RRM domain-containing protein (orf19.11414), Candida albicans

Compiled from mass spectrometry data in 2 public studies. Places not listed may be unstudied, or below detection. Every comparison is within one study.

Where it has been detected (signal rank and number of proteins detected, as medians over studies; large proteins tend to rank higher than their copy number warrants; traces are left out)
- cultured cells — #190 of 3300 (1 study)
- bone marrow-derived macrophages (Mus musculus with Candida albicans) — #1700 of 9300 (1 study)

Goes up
- Lee medium vs YNB minimal medium, in Candida albicans SC5314 cells: 2.2-fold (n=4)

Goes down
- Spider medium vs YNB minimal medium, in Candida albicans SC5314 cells: 1.7-fold (n=4)